== ubiE (Ubiquinone/menaquinone biosynthesis C-methyltransferase UbiE), Proteus mirabilis ==

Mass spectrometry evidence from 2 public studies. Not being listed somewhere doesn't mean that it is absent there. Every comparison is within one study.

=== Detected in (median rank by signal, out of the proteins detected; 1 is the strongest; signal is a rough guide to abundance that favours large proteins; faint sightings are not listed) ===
biofilm (Proteus mirabilis with Escherichia coli with Enterococcus faecalis)  no. 480 of 5700 (1 study)
biofilm (Proteus mirabilis with Escherichia coli)  no. 520 of 5300 (1 study)
biofilm (Proteus mirabilis with Enterococcus faecalis)  no. 510 of 5000 (1 study)
cultured cells  no. 530 of 1700 (1 study)